## CELE_F08F8.9, Uncharacterized protein in Caenorhabditis elegans

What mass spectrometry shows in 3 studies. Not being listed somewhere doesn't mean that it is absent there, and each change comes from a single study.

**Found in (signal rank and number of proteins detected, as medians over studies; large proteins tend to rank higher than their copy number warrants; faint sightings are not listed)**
• gonad — rank 1800 of 2700 (1 study)
• whole animal — rank 3600 of 6000 (1 study)

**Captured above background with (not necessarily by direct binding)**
• streptavidin pull-downs of biotinylated proteins from whole Caenorhabditis elegans animals; DAF-16::TurboID pull-down in daf-2(e1370) vs control line pull-down: quantified only in DAF-16 daf-2 (n=3)